# Nascent polypeptide-associated complex subunit alpha (naca) in Danio rerio

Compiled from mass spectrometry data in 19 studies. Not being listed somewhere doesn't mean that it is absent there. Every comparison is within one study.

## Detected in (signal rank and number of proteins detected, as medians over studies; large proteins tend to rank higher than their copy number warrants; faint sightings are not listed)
* endothelial cells — #42 of 2000 (1 study)
* PAC2 cells — #120 of 6400 (1 study)
* larval trunk — #130 of 5700 (1 study)
* retina — #70 of 1300 (1 study)
* larva — #210 of 3700 (2 studies, 30 to 390)
* embryo — #310 of 2700 (4 studies, 150 to 670)
* liver — #520 of 5200 (1 study)
* eye — #500 of 2700 (1 study)
* brain — #330 of 800 (1 study)
* testis — #410 of 1100 (1 study)
* atrium — #1100 of 5300 (1 study)
* ventricle — #1100 of 5000 (1 study)
* heart — #610 of 1200 (1 study)
* sperm — #1600 of 4700 (1 study)

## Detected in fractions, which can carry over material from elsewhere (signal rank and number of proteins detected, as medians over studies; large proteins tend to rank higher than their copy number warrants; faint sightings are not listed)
* lens, cortex — #240 of 1600 (1 study)
* skeletal muscle, mitochondria — #260 of 1100 (1 study)
* lens, nucleus — #310 of 1500 (1 study)